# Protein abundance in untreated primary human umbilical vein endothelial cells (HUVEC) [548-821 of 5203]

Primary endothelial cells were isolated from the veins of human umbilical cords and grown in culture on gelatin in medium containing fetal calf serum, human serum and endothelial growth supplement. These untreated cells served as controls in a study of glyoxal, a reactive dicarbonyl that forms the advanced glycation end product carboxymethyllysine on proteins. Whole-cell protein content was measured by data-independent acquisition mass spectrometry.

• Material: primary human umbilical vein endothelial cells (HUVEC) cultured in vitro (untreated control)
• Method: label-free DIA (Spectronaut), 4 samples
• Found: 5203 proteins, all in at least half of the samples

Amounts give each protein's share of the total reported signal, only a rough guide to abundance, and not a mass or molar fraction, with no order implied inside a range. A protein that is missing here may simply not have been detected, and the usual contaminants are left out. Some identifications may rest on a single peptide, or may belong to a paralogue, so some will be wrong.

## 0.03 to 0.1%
• ACO1
• AKR1B1
• APRT
• ATP5PO
• FKBP4
• GCLM
• GTF3C4
• HP1BP3
• IMPDH2
• NSMCE3
• NUTF2
• PSMD13
• PSMD6
• RPL22
• RPL36
• RTTN
• TMED10
• TMED9

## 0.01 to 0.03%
• ABRACL
• ACO2
• ACTR1A
• ADH5
• AHSA1
• AK1
• AK2
• AKR1A1
• ALDH18A1
• ALYREF
• ANP32A
• ANXA11
• ANXA4
• AP2A1
• AP2M1
• AP3B1
• APMAP
• ARCN1
• ARHGEF2
• ARPC3
• ARPC5
• ATAD3A
• ATIC
• ATL3
• ATP1B3
• ATP5F1C
• ATP5MF
• ATP5MG
• ATP5PD
• ATP6V1B2
• BASP1
• BAX
• BSG
• BTF3
• BZW1
• C1QBP
• CACYBP
• CAPG
• CAPZA2
• CARD6
• CARS2
• CD59
• CDC37
• CHD4
• CKAP5
• CLTA
• CMPK1
• CNN2
• COG2
• COTL1
• COX4I1
• COX5A
• CSRP1
• CUL1
• CYCS
• CYFIP1
• DARS1
• DCTN1
• DDX3X
• DDX46
• DHRS4
• DLD
• DLST
• DNM1L
• DNM2
• ECHS1
• EIF2S2
• EIF3C
• EIF3E
• EIF4G2
• EIF4H
• EIF5B
• EIF6
• ELAC2
• ELAVL1
• EMC1
• ENG
• EPB41L3
• ERP44
• ESD
• ETF1
• ETFA
• ETFB
• EZR
• FABP5
• FASTKD2
• FAU
• FDXR
• FERMT2
• FERMT3
• FKBP3
• FLII
• FLOT2
• G3BP2
• GART
• GET3
• GFM1
• GFPT1
• GGH
• GIMAP4
• GLB1
• GLRX3
• GLS
• GNG12
• H2AC21
• HIP1R
• HMGB2
• HNRNPA1
• HNRNPAB
• HNRNPF
• HNRNPH3
• HSD17B10
• HUWE1
• IDH1
• IMMT
• IPO7
• IPO9
• ITGA2
• KARS1
• KHDRBS1
• KPNA2
• KTN1
• LAMP2
• LARP1
• LMAN2
• LMAN2L
• LONP1
• MARS1
• MCM5
• METTL1
• MOGS
• MT-CO2
• MYL3
• MYO5A
• MYO6
• NAA10
• NAGK
• NAP1L4
• NAPA
• NASP
• NCKAP1
• NDUFS1
• NNMT
• NNT
• NOMO1
• NUCB1
• NUDC
• NUP93
• OAT
• OSBP2
• PAFAH1B2
• PAK2
• PALM2AKAP2
• PDLIM7
• PFAS
• PIR
• PITRM1
• PLIN3
• PPM1F
• PPP1CA
• PRDX4
• PRMT1
• PRPF19
• PSMA3
• PSMB2
• PSMC4
• PSMD12
• PSMD14
• PSMD8
• PTGES3
• PTGS1
• PUF60
• QARS1
• RAB2A
• RAB5A
• RAB5C
• RAD23B
• RALA
• RALY
• RANBP1
• RANGAP1
• RBBP7
• RCN3
• RECQL
• RHOC
• RNH1
• RPL24
• RPL29
• RPL30
• RPL34
• RPL38
• RPS20
• RPS21
• RPS23
• RPS26
• RPS27L
• RSL1D1
• RSU1
• RUVBL1
• SARS1
• SDCBP
• SDHB
• SEC22B
• SEPTIN11
• SEPTIN9
• SERBP1
• SF3A1
• SFXN3
• SLC25A6
• SNRNP70
• SNRPB
• SNRPD2
• SNRPE
• SRI
• SRP68
• SRRM2
• SRSF2
• SRSF7
• SSR1
• SSR4
• SSRP1
• STOML2
• STT3A
• SUB1
• SUPT16H
• SURF4
• SWAP70
• THBS1
• THOP1
• THRAP3
• TMEM201
• TMOD3
• TMPO
• TNPO1
• TOP2A
• TP53BP1
• TPT1
• TRAP1
• TUBB4A
• U2AF2
• U2SURP
• UBE2I
• UBE2L3
• UBE2V1
• UGDH
• UGP2
• UQCRC1
• USO1
• USP14
• UTRN
• VAPA
• VAV2
• VDAC3
• VPS13C
• VPS26A
• YARS1